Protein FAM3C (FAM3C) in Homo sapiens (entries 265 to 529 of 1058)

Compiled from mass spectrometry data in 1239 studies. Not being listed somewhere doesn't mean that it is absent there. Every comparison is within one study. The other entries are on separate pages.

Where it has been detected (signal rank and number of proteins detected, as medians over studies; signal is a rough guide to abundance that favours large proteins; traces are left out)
• skin fibroblasts; no. 1300 of 4100 (8 studies, middle half 1200 to 1600)
• pancreatic stroma; no. 930 of 2000 (1 study)
• MKN cells; no. 980 of 2200 (1 study)
• MDA-MB-415 cells; no. 1300 of 4000 (1 study)
• SUM159PT cells; no. 1600 of 5600 (5 studies, 580 to 2400)
• H460 cells; no. 1200 of 3000 (1 study)
• maternal-fetal contact region; no. 730 of 1200 (1 study)
• LNCaP cells; no. 1700 of 6100 (6 studies, 930 to 2000)
• ovarian tumor; no. 1800 of 7300 (3 studies, 1600 to 2100)
• EGI-1 cells; no. 1600 of 5800 (1 study)
• iPSC-derived neuronal cells; no. 1900 of 7600 (1 study)
• RERF-LC-KJ cells; no. 1200 of 3300 (1 study)
• LNCaP AI cells; no. 1800 of 6700 (1 study)
• AC16 cells (Homo sapiens with Severe acute respiratory syndrome coronavirus 2); no. 1400 of 4400 (1 study)
• naive T cells; no. 1600 of 5400 (1 study)
• colorectal cancer organoids; no. 1700 of 6200 (3 studies, 1200 to 1800)
• diffuse intrinsic pontine glioma cells; no. 1200 of 3300 (1 study)
• BT40 cells; no. 1500 of 4600 (1 study)
• MM.1S cells; no. 1600 of 5600 (8 studies, middle half 1200 to 2600)
• MRC-5 cells; no. 1700 of 5900 (1 study)
• liver sinusoidal endothelial cells; no. 1800 of 6800 (1 study)
• trophectoderm-like cells; no. 2000 of 8600 (1 study)
• bone marrow stromal stem cells; no. 1300 of 3700 (1 study)
• SK-MEL-147 cells; no. 2000 of 8000 (1 study)
• lung tumor; no. 1500 of 4700 (5 studies, 1100 to 1600)
• MDA-MB-231 cells; no. 1500 of 4700 (33 studies, middle half 980 to 1800)
• embryonic stem cells; no. 1900 of 7100 (6 studies, 1600 to 2100)
• SiHa cells (Homo sapiens with Human papillomavirus type 16); no. 1400 of 3900 (1 study)
• SD-1 cells; no. 1700 of 5700 (1 study)
• MCF7-TR cells; no. 800 of 1300 (1 study)
• terminal ileum; no. 870 of 1500 (1 study)
• honeycomb cyst airway; no. 1300 of 3500 (1 study)
• iPSC-derived cardiomyocyte differentiation culture; no. 1500 of 4400 (1 study)
• nasal epithelium ALI culture; no. 1500 of 4300 (1 study)
• lung; no. 1600 of 5300 (6 studies, 640 to 2900)
• thoracic aorta; no. 1900 of 6800 (1 study)
• liver endothelial cells; no. 2100 of 8400 (1 study)
• Hs 766T cells; no. 1100 of 2400 (2 studies, 790 to 1400)
• GP2d cells; no. 1800 of 6200 (1 study)
• kidney organoids; no. 1400 of 3800 (2 studies, 1000 to 1800)
• pancreatic tumor epithelium; no. 1300 of 3200 (1 study)
• hippocampal graft (Homo sapiens with Mus musculus); no. 2000 of 7600 (1 study)
• DAOY cells; no. 1800 of 5900 (2 studies, 1600 to 1900)
• U-87 MG cells; no. 1600 of 5200 (4 studies, 940 to 2100)
• epidermal keratinocytes; no. 1300 of 3400 (2 studies, 530 to 2100)
• SK-MEL-2 cells; no. 1900 of 6600 (1 study)
• 22Rv1 cells; no. 1600 of 5100 (8 studies, middle half 990 to 2400)
• bronchoalveolar lavage fluid; no. 1000 of 2000 (3 studies, 600 to 2400)
• thyroid gland; no. 1500 of 4100 (2 studies, 1200 to 1800)
• cardiac endothelial cells; no. 2100 of 8400 (1 study)
• HUVEC-CS cells; no. 1800 of 5900 (1 study)
• SUIT-2 cells; no. 1100 of 2300 (2 studies, 970 to 1300)
• OV81.2 cells; no. 2000 of 7200 (1 study)
• BLM cells; no. 2100 of 7700 (1 study)
• RT-112 cells; no. 1200 of 2600 (1 study)
• aortic endothelial cells; no. 1800 of 6100 (2 studies, 1700 to 2000)
• HEK293 cells; no. 1900 of 6400 (41 studies, middle half 1500 to 2400)
• DLD-1 cells; no. 1800 of 5600 (6 studies, 1200 to 3200)
• A549-hACE2 cells; no. 1900 of 6700 (1 study)
• nasal epithelium ALI culture (Homo sapiens with Severe acute respiratory syndrome coronavirus 2); no. 1600 of 4300 (1 study)
• GAMG cells; no. 2000 of 7000 (2 studies, 1600 to 2400)
• K029A cells; no. 1900 of 6600 (1 study)
• cardiac fibroblasts; no. 1500 of 3900 (1 study)
• EA.hy926 cells; no. 2100 of 7900 (2 studies, 1600 to 2600)
• CD8+ CAR-T cells; no. 1900 of 6400 (1 study)
• A549-hACE2 cells (Homo sapiens with Severe acute respiratory syndrome coronavirus 2); no. 2000 of 6700 (1 study)
• SK-MEL-239 cells; no. 1600 of 4700 (1 study)
• RKO cells; no. 1800 of 5900 (7 studies, 1400 to 2300)
• hepatocyte-like cells; no. 1400 of 3300 (1 study)
• synovial membrane; no. 2000 of 7000 (1 study)
• iPSC-derived neural cells; no. 2200 of 8300 (1 study)
• HFF-1 cells (Homo sapiens with Human betaherpesvirus 5); no. 1700 of 5100 (1 study)
• testis; no. 1800 of 5700 (1 study)
• skeletal muscle; no. 1700 of 4900 (2 studies, 990 to 2400)
• blood outgrowth endothelial cells; no. 2200 of 8300 (1 study)
• stem cell-derived islets; no. 1700 of 4700 (1 study)
• THP-1 macrophages; no. 1700 of 5200 (8 studies, middle half 1200 to 2000)
• OPM-2 cells; no. 2200 of 8100 (1 study)
• fibroblasts (Homo sapiens with Human betaherpesvirus 5); no. 2000 of 6900 (1 study)
• IGROV1 cells; no. 1800 of 5200 (1 study)
• HFF-1 cells (Homo sapiens with Monkeypox virus); no. 1300 of 3000 (1 study)
• brain endothelial cells; no. 2300 of 8500 (1 study)
• Panc-1 cells; no. 2100 of 7200 (4 studies, 1700 to 2300)
• 786-O cells; no. 1100 of 1900 (2 studies, 870 to 1300)
• imBMEP-A cells; no. 1500 of 3500 (1 study)
• right atrial appendage; no. 1500 of 3900 (1 study)
• stem cell-derived cerebral organoids; no. 1800 of 5600 (1 study)
• fibroblasts (Homo sapiens with Murine respirovirus); no. 2100 of 7300 (1 study)
• OMM2.5 cells; no. 1400 of 3400 (1 study)
• liver metastasis; no. 2100 of 7000 (1 study)
• NCI-H2030 cells; no. 1900 of 5600 (2 studies, 1600 to 2100)
• SK-OV-3 cells; no. 1700 of 4800 (3 studies, 1300 to 1800)
• Caki-1 cells; no. 1300 of 2800 (2 studies, 950 to 1700)
• umbilical vein endothelial cells; no. 1900 of 5600 (4 studies, 940 to 3900)
• nasal mucosa; no. 1600 of 4000 (1 study)
• LX-2 cells; no. 2100 of 7300 (2 studies, 1400 to 2900)
• monocyte-derived macrophages; no. 1800 of 5000 (8 studies, middle half 1400 to 2100)
• RPE1 cells; no. 1600 of 3800 (4 studies, 980 to 1800)
• memory T cells; no. 1900 of 5500 (1 study)
• HFFF-TERT fibroblasts (Homo sapiens with Human betaherpesvirus 5); no. 2200 of 7800 (1 study)
• cerebral organoids; no. 2000 of 6100 (6 studies, 1500 to 3700)
• IMR-32 cells; no. 1400 of 3200 (1 study)
• PC-3 cells; no. 2000 of 6400 (9 studies, middle half 1100 to 2200)
• LN-229 cells; no. 1400 of 2900 (1 study)
• hTERT-BJ-5ta fibroblasts; no. 1200 of 2300 (1 study)
• surgical drain fluid; no. 1100 of 1700 (1 study)
• 143B cells; no. 1700 of 4500 (1 study)
• dermal lymphatic endothelial cells; no. 1800 of 4600 (1 study)
• tonsil; no. 1800 of 5000 (1 study)
• myoblasts (Homo sapiens with Zika virus); no. 1500 of 3300 (1 study)
• ovarian carcinoma; no. 1700 of 4400 (1 study)
• A-498 cells; no. 1900 of 5300 (2 studies, 1300 to 2500)
• NCH82 cells; no. 1300 of 2600 (1 study)
• myospheres; no. 1300 of 2500 (1 study)
• HMC3 cells; no. 2300 of 8100 (2 studies, 1300 to 3300)
• CD8+ T cells; no. 1400 of 2900 (1 study)
• pleura; no. 1900 of 5500 (1 study)
• cortical organoids; no. 1800 of 4900 (3 studies, 1500 to 2500)
• SW1463 cells; no. 2400 of 8600 (1 study)
• 2-cell embryo; no. 2000 of 6100 (1 study)
• 451Lu cells; no. 1600 of 4000 (1 study)
• kidney endothelial cells; no. 2400 of 8500 (1 study)
• melanoma; no. 2200 of 7300 (3 studies, 2100 to 2900)
• OE19 cells; no. 1500 of 3200 (1 study)
• Caki-2 cells; no. 1500 of 3300 (1 study)
• occipital artery; no. 1700 of 4200 (1 study)
• ileum; no. 1600 of 3500 (1 study)
• intracellular in epithelial cells (Pseudomonas aeruginosa with Homo sapiens); no. 1700 of 4200 (1 study)
• iPSC-derived astrocytes (Homo sapiens with JC polyomavirus); no. 2300 of 7600 (1 study)
• CD4+ CAR-T cells; no. 1900 of 5100 (1 study)
• AGS cells; no. 1900 of 5300 (3 studies, 1900 to 2800)
• Caco-2 cells; no. 1800 of 4700 (4 studies, 1100 to 2500)
• glioblastoma stem cells; no. 1400 of 2900 (2 studies, 940 to 2000)
• N/TERT keratinocytes; no. 1800 of 4700 (1 study)
• cervical squamous cell carcinoma cells; no. 2100 of 6300 (1 study)
• lymph node; no. 1200 of 2000 (1 study)
• lung endothelial cells; no. 2500 of 8500 (1 study)
• chronic lymphocytic leukemia cells; no. 1700 of 4000 (2 studies, 1400 to 2000)
• cancer-associated fibroblasts; no. 2200 of 6700 (2 studies, 1200 to 3300)
• colon goblet cells; no. 2200 of 6800 (1 study)
• MEL202 R625G-DEG cells; no. 2400 of 7900 (1 study)
• tear fluid; no. 1400 of 2700 (4 studies, 730 to 2300)
• mobilized peripheral blood CD34+ cells; no. 2500 of 8300 (1 study)
• neural stem cells; no. 2500 of 8400 (2 studies, 2400 to 2600)
• internal thoracic artery endothelial cells; no. 1500 of 3000 (1 study)
• pancreas; no. 1600 of 3600 (6 studies, 910 to 2600)
• brown adipocytes; no. 1500 of 3100 (1 study)
• SaOS-2 cells; no. 2000 of 5400 (2 studies, 1500 to 2600)
• HFFF-TERT fibroblasts (Homo sapiens with human cytomegalovirus); no. 2100 of 5800 (1 study)
• bladder cancer cell lines; no. 1900 of 4900 (1 study)
• HepG2 cells; no. 2200 of 6200 (19 studies, middle half 1600 to 2800)
• frontal lobe; no. 1500 of 3000 (1 study)
• myoblasts; no. 1600 of 3400 (1 study)
• COR-L24 cells; no. 2600 of 8500 (1 study)
• cardiac organoids; no. 2000 of 5200 (2 studies, 1500 to 2500)
• breast tumor; no. 1800 of 4400 (6 studies, 1500 to 3100)
• UM-UC-3 cells; no. 2000 of 5200 (1 study)
• ARPE-19 cells; no. 2300 of 6600 (2 studies)
• induced neurons; no. 2200 of 6400 (5 studies, 2000 to 4500)
• VCaP cells; no. 2200 of 6300 (2 studies, 1700 to 2700)
• HepaRG cells; no. 1300 of 2300 (2 studies, 1100 to 1600)
• adrenal gland; no. 2300 of 6900 (2 studies, 1600 to 3100)
• NB1 cells; no. 2600 of 8300 (2 studies, 1800 to 3300)
• Ewing sarcoma cells; no. 2400 of 7300 (1 study)
• A549 cells (Homo sapiens with Human adenovirus C serotype 5); no. 2100 of 5600 (1 study)
• peripheral blood mononuclear cells; no. 2200 of 6300 (3 studies, 1200 to 3800)
• HEL cells; no. 2100 of 5500 (1 study)
• colon mucosa; no. 1900 of 4600 (2 studies, 1600 to 2200)
• head and neck squamous cell carcinoma tumor; no. 2700 of 9200 (1 study)
• leukemic stem/progenitor cells; no. 2500 of 7800 (1 study)
• neural progenitor cells; no. 2400 of 7300 (3 studies, 1700 to 2900)
• DU145 cells; no. 2200 of 6200 (2 studies, 1700 to 2800)
• embryoid bodies; no. 2400 of 7200 (1 study)
• coronary artery endothelial cells; no. 1800 of 3900 (2 studies, 1500 to 2100)
• RD cells (Homo sapiens with Enterovirus A71); no. 1500 of 2600 (1 study)
• muscle-tendon tissue; no. 1600 of 3000 (1 study)
• HFFF-TERT fibroblasts (Homo sapiens with Vaccinia virus); no. 2400 of 6900 (2 studies, 2300 to 2400)
• giant cell tumor of bone cells; no. 2400 of 7000 (1 study)
• OE33 cells; no. 2100 of 5500 (1 study)
• neuroepithelial stem cells; no. 1600 of 3200 (1 study)
• SW48 cells; no. 1700 of 3400 (1 study)
• liver spheroids; no. 2200 of 5900 (1 study)
• microglia; no. 2500 of 7200 (1 study)
• MV4-11 cells; no. 2400 of 6700 (5 studies, 920 to 4200)
• A549 cells (Homo sapiens with Severe acute respiratory syndrome coronavirus 2); no. 2000 of 4500 (3 studies, 1900 to 2600)
• RCC4 cells; no. 2300 of 6300 (1 study)
• SF188 cells; no. 1500 of 2800 (1 study)
• A549 cells; no. 2300 of 6300 (26 studies, middle half 1900 to 3100)
• Ramos cells; no. 2200 of 5500 (4 studies, 1600 to 2500)
• osteosarcoma cells; no. 2400 of 7100 (1 study)
• OCI-AML2 cells; no. 2100 of 5200 (2 studies, 1300 to 2900)
• pancreatic cancer cells; no. 2300 of 6300 (3 studies, 1900 to 4100)
• BE(2)-C cells; no. 2500 of 7400 (1 study)
• KGN cells; no. 1900 of 4100 (3 studies, 1100 to 2000)
• mature monocyte-derived dendritic cells (Homo sapiens with human herpesvirus 1); no. 1800 of 3800 (1 study)
• Ewing sarcoma xenograft tumors (Homo sapiens with Mus musculus); no. 2200 of 5600 (1 study)
• mature monocyte-derived dendritic cells; no. 1800 of 3800 (1 study)
• SGBS preadipocytes; no. 1500 of 2600 (1 study)
• NCI-H292 cells; no. 1300 of 2000 (1 study)
• HEK293T cells; no. 2200 of 5800 (31 studies, middle half 1600 to 2800)
• skeletal muscle fibers; no. 1500 of 2400 (1 study)
• THP-1 cells; no. 2200 of 5400 (12 studies, middle half 2000 to 2700)
• medulloblastoma tumor; no. 2700 of 8300 (1 study)
• HCCLM3 cells; no. 2300 of 5800 (1 study)
• esophagus; no. 2000 of 4600 (4 studies, 980 to 3700)
• NT2-D1 cells; no. 2100 of 4800 (1 study)
• Huh7 xenograft tumor (Homo sapiens with Mus musculus); no. 2000 of 4400 (1 study)
• decidua; no. 1300 of 1900 (1 study)
• HAP1 cells; no. 2500 of 7100 (10 studies, middle half 1900 to 2600)
• metastatic tumor; no. 1400 of 2100 (1 study)
• foreskin fibroblasts; no. 2500 of 7200 (1 study)
• pelvis bone marrow; no. 2200 of 5500 (1 study)
• LPS141 cells; no. 2400 of 6600 (1 study)
• ACHN cells; no. 1800 of 3400 (1 study)
• colorectal tumor; no. 2400 of 6100 (3 studies, 2100 to 3900)
• skull bone marrow; no. 2000 of 4300 (1 study)
• HMEC-1 cells; no. 1700 of 3300 (1 study)
• prefrontal cortex; no. 2800 of 8500 (1 study)
• HFFF2 cells; no. 2500 of 6700 (1 study)
• medulloblastoma; no. 2700 of 7700 (2 studies)
• LS180 cells; no. 3200 of 11000 (1 study)
• skull; no. 2200 of 5100 (1 study)
• kidney tubulointerstitium; no. 2500 of 6800 (1 study)
• ascending colon; no. 1500 of 2300 (1 study)
• iPSC-derived cardiomyocytes; no. 2500 of 6400 (4 studies, 1100 to 3200)
• colon; no. 2000 of 4400 (5 studies, 1100 to 2800)
• lentoid bodies; no. 2900 of 8700 (1 study)
• NCI-H1568 cells; no. 2600 of 7200 (1 study)
• neurons; no. 2400 of 5800 (1 study)
• MDA-MB-468 cells; no. 2300 of 5600 (5 studies, 1200 to 2800)
• T47D cells; no. 2200 of 4800 (7 studies, 940 to 3300)
• RPTEC/TERT1 cells; no. 1800 of 3300 (2 studies, 1700 to 1800)
• MCF-7 cells; no. 2200 of 4800 (24 studies, middle half 1900 to 2500)
• PSN1 cells; no. 2900 of 8900 (1 study)
• urothelial tumor cells; no. 1900 of 3700 (1 study)
• glioblastoma cells; no. 2600 of 6800 (4 studies, 1900 to 4000)
• H1944 cells; no. 1600 of 2700 (1 study)
• metastatic pancreatic ductal adenocarcinoma tumor; no. 2600 of 7000 (1 study)
• white matter; no. 2600 of 6900 (1 study)
• MelJuSo cells; no. 2200 of 5000 (2 studies, 1400 to 3100)
• A2780 cells; no. 2700 of 7300 (3 studies, 2600 to 3600)
• T cells; no. 2200 of 4800 (4 studies, 1700 to 3000)
• urinary bladder; no. 2100 of 4600 (1 study)
• NB4 cells; no. 2200 of 4900 (2 studies, 2000 to 2400)
• A549 cells (Homo sapiens with Simian adenovirus Y25 with Severe acute respiratory syndrome coronavirus 2); no. 2500 of 6400 (1 study)
• LP-1 cells; no. 2900 of 8100 (1 study)
• kidney cortex; no. 2200 of 4600 (2 studies, 1800 to 2500)
• iPSC-derived podocytes; no. 1900 of 3400 (1 study)
• brain microvascular endothelial cells; no. 2200 of 4900 (5 studies, 1200 to 2600)
• D283 Med cells; no. 3100 of 9600 (1 study)
• infrarenal aorta; no. 1500 of 2300 (1 study)
• hepatocyte spheroids; no. 1800 of 3100 (1 study)
• blood platelets; no. 1900 of 3700 (2 studies, 1600 to 2300)
• BJ-5ta cells; no. 2600 of 6400 (1 study)
• LUHMES cells; no. 2200 of 4700 (2 studies, 2000 to 2400)
• breast; no. 2600 of 6600 (2 studies, 2400 to 2800)
• monocyte-derived mature dendritic cells; no. 2000 of 3900 (1 study)
• frontal cortex; no. 2400 of 5500 (2 studies)
• sonicate fluid; no. 1700 of 2700 (1 study)
• H9 embryonic stem cells; no. 2200 of 4600 (1 study)
• HFFF-TERT fibroblasts; no. 2700 of 6900 (2 studies)
• vertebra; no. 2400 of 5700 (1 study)
• SK-N-BE(2) cells; no. 2700 of 6800 (2 studies, 1700 to 3700)
• CD4+CCR6+ T cells; no. 2300 of 5000 (1 study)
• Huh1 cells; no. 2500 of 5900 (2 studies, 2100 to 2900)